Rattus norvegicus Sec31b – SEC31 homolog B (S. cerevisiae)

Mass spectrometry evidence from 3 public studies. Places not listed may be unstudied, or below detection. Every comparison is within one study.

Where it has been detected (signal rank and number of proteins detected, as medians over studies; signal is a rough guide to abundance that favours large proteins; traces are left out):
  heart	#2300 of 6500 (2 studies, 1300 to 3300)
  left ventricle	#3500 of 5400 (1 study)
  right ventricle	#3400 of 5300 (1 study)

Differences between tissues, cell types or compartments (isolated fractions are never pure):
  heart tissue of rats; right atrium vs right ventricle: 2.1-fold lower (n=3)